## MED4 – Mediator of RNA polymerase II transcription subunit 4, Drosophila melanogaster

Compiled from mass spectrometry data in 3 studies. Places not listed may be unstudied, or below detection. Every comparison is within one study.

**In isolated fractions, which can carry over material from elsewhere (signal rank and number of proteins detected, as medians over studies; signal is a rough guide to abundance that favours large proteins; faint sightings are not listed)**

* embryo, nucleus — #540 of 3600 (1 study)
* L2-4 cells, final pellet — #530 of 3300 (1 study)

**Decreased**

* Fl(2)d knockdown vs lacZ control knockdown — Drosophila S2R+ cells — 2x (n=4)